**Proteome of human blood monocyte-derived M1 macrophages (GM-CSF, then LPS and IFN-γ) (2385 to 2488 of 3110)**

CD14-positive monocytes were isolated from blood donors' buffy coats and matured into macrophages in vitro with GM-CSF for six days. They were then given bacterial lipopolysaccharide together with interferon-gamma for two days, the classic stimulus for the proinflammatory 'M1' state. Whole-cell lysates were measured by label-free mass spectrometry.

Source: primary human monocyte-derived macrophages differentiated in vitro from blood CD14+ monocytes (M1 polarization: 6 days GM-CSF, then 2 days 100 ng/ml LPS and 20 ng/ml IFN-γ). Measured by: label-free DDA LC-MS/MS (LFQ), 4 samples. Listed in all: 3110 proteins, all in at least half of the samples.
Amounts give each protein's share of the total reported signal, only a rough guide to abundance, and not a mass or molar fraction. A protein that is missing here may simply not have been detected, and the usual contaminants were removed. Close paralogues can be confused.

symbol,accession,description,abundance (ppm),detected in
SLC44A2,Q8IWA5,Choline transporter-like protein 2,30,2/4
BAG6,P46379,Large proline-rich protein BAG6,30,3/4
DDX24,Q9GZR7,ATP-dependent RNA helicase DDX24,30,4/4
PRPS1,P60891,Ribose-phosphate pyrophosphokinase 1,30,4/4
TACC1,O75410,Transforming acidic coiled-coil-containing protein 1,30,4/4
CPSF7,Q8N684,Cleavage and polyadenylation specificity factor subunit 7,30,3/4
PSTPIP1,O43586,Proline-serine-threonine phosphatase-interacting protein 1,30,4/4
HS1BP3,Q53T59,HCLS1-binding protein 3,30,4/4
TNFAIP8L2,Q6P589,Tumor necrosis factor alpha-induced protein 8-like protein 2,30,2/4
SMAP2,Q8WU79,Stromal membrane-associated protein 2,30,2/4
PPP6R3,Q5H9R7,Serine/threonine-protein phosphatase 6 regulatory subunit 3,30,3/4
GDE1,Q9NZC3,Glycerophosphodiester phosphodiesterase 1,30,4/4
EIF2B1,Q14232,Translation initiation factor eIF2B subunit alpha,30,4/4
CD55,P08174,Complement decay-accelerating factor,29,3/4
DMXL2,Q8TDJ6,DmX-like protein 2,29,4/4
NDUFB7,P17568,NADH dehydrogenase [ubiquinone] 1 beta subcomplex subunit 7,29,2/4
NFS1,Q9Y697,Cysteine desulfurase,29,4/4
DNAJB1,P25685,DnaJ homolog subfamily B member 1,29,3/4
RAD50,Q92878,DNA repair protein RAD50,29,4/4
PGP,A6NDG6,Glycerol-3-phosphate phosphatase,29,4/4
GAPVD1,Q14C86,GTPase-activating protein and VPS9 domain-containing protein 1,29,4/4
B4GALT1,P15291,"Beta-1,4-galactosyltransferase 1",29,3/4
GRIPAP1,Q4V328,GRIP1-associated protein 1,29,2/4
PREX1,Q8TCU6,"Phosphatidylinositol 3,4,5-trisphosphate-dependent Rac exchanger 1 protein",29,4/4
UBA3,Q8TBC4,NEDD8-activating enzyme E1 catalytic subunit,29,2/4
RAB24,Q969Q5,Ras-related protein Rab-24,29,4/4
APPL1,Q9UKG1,DCC-interacting protein 13-alpha,29,4/4
DDX60,Q8IY21,Probable ATP-dependent RNA helicase DDX60,29,4/4
PACS1,Q6VY07,Phosphofurin acidic cluster sorting protein 1,29,4/4
ABCB8,Q9NUT2,Mitochondrial potassium channel ATP-binding subunit,29,4/4
DHRS9,Q9BPW9,Dehydrogenase/reductase SDR family member 9,29,4/4
RAB39A,Q14964,Ras-related protein Rab-39A,29,3/4
POLR2B,P30876,DNA-directed RNA polymerase II subunit RPB2,29,4/4
CHIT1,Q13231,Chitotriosidase-1,29,4/4
DDX42,Q86XP3,ATP-dependent RNA helicase DDX42,29,4/4
PCCB,P05166,"Propionyl-CoA carboxylase beta chain, mitochondrial",29,3/4
UFD1,Q92890,Ubiquitin recognition factor in ER-associated degradation protein 1,29,3/4
IAH1,Q2TAA2,Isoamyl acetate-hydrolyzing esterase 1 homolog,29,3/4
GMPR2,Q9P2T1,GMP reductase 2,29,3/4
SMU1,Q2TAY7,WD40 repeat-containing protein SMU1,29,4/4
GALNT1,Q10472,Polypeptide N-acetylgalactosaminyltransferase 1,29,2/4
CFB,P00751,Complement factor B,29,3/4
WDR26,Q9H7D7,WD repeat-containing protein 26,28,4/4
LSM6,P62312,U6 snRNA-associated Sm-like protein LSm6,28,3/4
CELF1,Q92879,CUGBP Elav-like family member 1,28,4/4
WFS1,O76024,Wolframin,28,4/4
PIN1,Q13526,Peptidyl-prolyl cis-trans isomerase NIMA-interacting 1,28,3/4
SEC24A,O95486,Protein transport protein Sec24A,28,4/4
NUP85,Q9BW27,Nuclear pore complex protein Nup85,28,4/4
VBP1,P61758,Prefoldin subunit 3,28,2/4
MRPS7,Q9Y2R9,Small ribosomal subunit protein uS7m,28,4/4
SLC1A5,Q15758,Neutral amino acid transporter B(0),28,2/4
PFAS,O15067,Phosphoribosylformylglycinamidine synthase,28,3/4
SEC24D,O94855,Protein transport protein Sec24D,28,3/4
ALDH1B1,P30837,"Aldehyde dehydrogenase X, mitochondrial",28,3/4
SMCHD1,A6NHR9,Structural maintenance of chromosomes flexible hinge domain-containing protein 1,28,4/4
CREB1/ATF1,P16220,Cyclic AMP-responsive element-binding protein 1,28,4/4
PTPN23,Q9H3S7,Tyrosine-protein phosphatase non-receptor type 23,28,4/4
CDA,P32320,Cytidine deaminase,28,2/4
YIF1A,O95070,Protein YIF1A,28,3/4
SAMD9,Q5K651,Sterile alpha motif domain-containing protein 9,28,4/4
TRMT10C,Q7L0Y3,tRNA methyltransferase 10 homolog C,28,3/4
TRIM38,O00635,E3 ubiquitin-protein ligase TRIM38,28,4/4
MTX2,O75431,Metaxin-2,27,2/4
EXOC1,Q9NV70,Exocyst complex component 1,27,4/4
EMC8,O43402,ER membrane protein complex subunit 8,27,3/4
COG6,Q9Y2V7,Conserved oligomeric Golgi complex subunit 6,27,2/4
CARD9,Q9H257,Caspase recruitment domain-containing protein 9,27,3/4
MRPL1,Q9BYD6,Large ribosomal subunit protein uL1m,27,3/4
PI4KA,P42356,Phosphatidylinositol 4-kinase alpha,27,4/4
PLA2G4A,P47712,Cytosolic phospholipase A2,27,3/4
CD151,P48509,CD151 antigen,27,3/4
SLC27A4,Q6P1M0,Long-chain fatty acid transport protein 4,27,3/4
NUP107,P57740,Nuclear pore complex protein Nup107,27,4/4
BORCS6,Q96GS4,BLOC-1-related complex subunit 6,27,3/4
ADA,P00813,Adenosine deaminase,27,2/4
SNX12,Q9UMY4,Sorting nexin-12,27,3/4
ME1,P48163,NADP-dependent malic enzyme,27,3/4
BOLA2,Q9H3K6,BolA-like protein 2,27,2/4
DCK,P27707,Deoxycytidine kinase,27,3/4
VPS39,Q96JC1,Vam6/Vps39-like protein,27,4/4
SNTB1,Q13884,Beta-1-syntrophin,27,4/4
WASH3P/WASH2P/WASHC1,C4AMC7,Putative WAS protein family homolog 3,27,3/4
U2SURP,O15042,U2 snRNP-associated SURP motif-containing protein,27,4/4
TRAPPC5,Q8IUR0,Trafficking protein particle complex subunit 5,27,3/4
HERC4,Q5GLZ8,Probable E3 ubiquitin-protein ligase HERC4,27,4/4
ACAP2,Q15057,"Arf-GAP with coiled-coil, ANK repeat and PH domain-containing protein 2",27,4/4
ACP1,P24666,Low molecular weight phosphotyrosine protein phosphatase,27,2/4
AAK1,Q2M2I8,AP2-associated protein kinase 1,27,4/4
TRABD,Q9H4I3,TraB domain-containing protein,27,4/4
ERGIC3,Q9Y282,Endoplasmic reticulum-Golgi intermediate compartment protein 3,27,4/4
RAB20,Q9NX57,Ras-related protein Rab-20,27,2/4
PHPT1,Q9NRX4,14 kDa phosphohistidine phosphatase,27,2/4
PFDN2,Q9UHV9,Prefoldin subunit 2,26,3/4
PAPSS2,O95340,Bifunctional 3'-phosphoadenosine 5'-phosphosulfate synthase 2,26,4/4
ATP6V0A2,Q9Y487,V-type proton ATPase 116 kDa subunit a 2,26,3/4
GATAD2B,Q8WXI9,Transcriptional repressor p66-beta,26,3/4
PDAP1,Q13442,28 kDa heat- and acid-stable phosphoprotein,26,3/4
FMNL2,Q96PY5,Formin-like protein 2,26,3/4
TUBG1/TUBG2,P23258,Tubulin gamma-1 chain,26,3/4
STK24,Q9Y6E0,Serine/threonine-protein kinase 24,26,3/4
PTCD3,Q96EY7,Small ribosomal subunit protein mS39,26,2/4
ARMC8,Q8IUR7,Armadillo repeat-containing protein 8,26,4/4
EXOC3,O60645,Exocyst complex component 3,26,3/4